# Transmembrane anterior posterior transformation 1 (TAPT1) in Sus scrofa

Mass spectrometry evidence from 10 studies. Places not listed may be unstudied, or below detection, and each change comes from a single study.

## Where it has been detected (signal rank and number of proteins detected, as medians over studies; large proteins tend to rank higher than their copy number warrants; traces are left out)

- liver	rank 2200 of 5600 (1 study)
- pancreas	rank 2900 of 6500 (2 studies, 2700 to 3200)
- left atrium	rank 3000 of 5200 (1 study)
- longissimus dorsi muscle	rank 2900 of 5100 (1 study)
- right ventricle	rank 2900 of 5000 (1 study)
- lung	rank 2800 of 4600 (1 study)
- left ventricle	rank 3100 of 5000 (1 study)
- right atrium	rank 3200 of 5200 (1 study)
- lung	rank 3600 of 6100 (1 study)
- anterior pituitary cells	rank 4100 of 6400 (1 study)
- pituitary gland	rank 4200 of 6400 (1 study)
- pancreatic ductal organoids	rank 5200 of 8300 (1 study)

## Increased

- 6 months vs 0 months old, large-body Lijiang pigs [longissimus dorsi muscle of large-body Lijiang pigs]: 1.6-fold (n=3)